**FAP57 – Uncharacterized protein, Chlamydomonas reinhardtii [CHLRE_04g217914v5]**

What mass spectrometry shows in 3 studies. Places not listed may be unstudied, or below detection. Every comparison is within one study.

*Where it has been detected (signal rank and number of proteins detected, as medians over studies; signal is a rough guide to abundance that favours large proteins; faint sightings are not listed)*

- cultured cells	no. 1900 of 3500 (1 study)

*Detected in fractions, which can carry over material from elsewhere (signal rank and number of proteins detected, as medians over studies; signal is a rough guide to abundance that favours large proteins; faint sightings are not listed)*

- cilia	no. 130 of 940 (1 study)

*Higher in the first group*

- high light for 24 h vs normal light [Chlamydomonas reinhardtii cells grown photoautotrophically in TP medium (strains CC-124, CC-125 and CC-4375 IFT46::YFP)]: 14× (n=12)